# PE O-16:1_16:0

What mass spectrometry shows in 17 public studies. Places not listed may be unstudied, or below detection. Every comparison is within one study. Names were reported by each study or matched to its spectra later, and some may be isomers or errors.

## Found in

  Angus cells (Canis lupus familiaris) [1 study]
  Bliley cells (Canis lupus familiaris) [1 study]
  C2 cells (Canis lupus familiaris) [1 study]
  CML10C2 cells (Canis lupus familiaris) [1 study]
  CML6M cells (Canis lupus familiaris) [1 study]
  CMT27 cells (Canis lupus familiaris) [1 study]
  DH82 cells (Canis lupus familiaris) [1 study]
  Den-HSA cells (Canis lupus familiaris) [1 study]
  Gracie cells (Canis lupus familiaris) [1 study]
  Jones cells (Canis lupus familiaris) [1 study]
  Nike cells (Canis lupus familiaris) [1 study]
  OS24 cells (Canis lupus familiaris) [1 study]
  OSA8 cells (Canis lupus familiaris) [1 study]
  PARKS cells (Canis lupus familiaris) [1 study]
  Tyler1 cells (Canis lupus familiaris) [1 study]
  skeletal muscle (Danio rerio) [1 study]
  tongue (Homo sapiens) [1 study]
  A375 cells (Homo sapiens) [1 study]
  A549 cells (Homo sapiens) [1 study]
  A549 cells (Homo sapiens with Rickettsia parkeri) [1 study]
  feces (Homo sapiens) [1 study]
  HCT116 spheroids (Homo sapiens) [1 study]
  HT-29 spheroids (Homo sapiens) [1 study]
  MIA PaCa-2 cells (Homo sapiens) [1 study]
  PANC-1 cells (Homo sapiens) [1 study]
  RCC4 cells (Homo sapiens) [1 study]
  adrenal gland (Mus musculus) [1 study]
  brain (Mus musculus) [1 study]
  brown adipose tissue (Mus musculus) [1 study]
  eye (Mus musculus) [1 study]
  skeletal muscle (Mus musculus) [1 study]
  small intestine (Mus musculus) [1 study]
  testis (Mus musculus) [1 study]
  retina (Mus musculus) [1 study]
  lung (Mus musculus) [1 study]
  lung (Mus musculus with Mycobacterium tuberculosis) [1 study]
  adipose tissue (Mus musculus) [1 study]
  hippocampus (Rattus norvegicus) [1 study]
  gastrocnemius muscle (Rattus norvegicus) [1 study]
  kidney (Rattus norvegicus) [1 study]
  lung (Rattus norvegicus) [1 study]

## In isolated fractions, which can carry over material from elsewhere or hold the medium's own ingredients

  SK-MEL-28 cells, extracellular vesicles (Homo sapiens) [1 study]
  skeletal muscle, mitochondria (Mus musculus) [1 study]

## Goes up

  vemurafenib-resistant vs parental — human A375 melanoma cells — 2.5× (n=4)
  12 weeks after Mycobacterium tuberculosis infection vs uninfected — lung of adult female BALB/c mice — 1.7× (n=5)
  gemcitabine-resistant vs control — human Panc1 pancreatic ductal adenocarcinoma cells — 2.3× (n=3)

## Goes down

  cerulenin (IC50, 48 h) vs control — human HCT 116 colorectal cancer spheroids — 1.9× (n=5)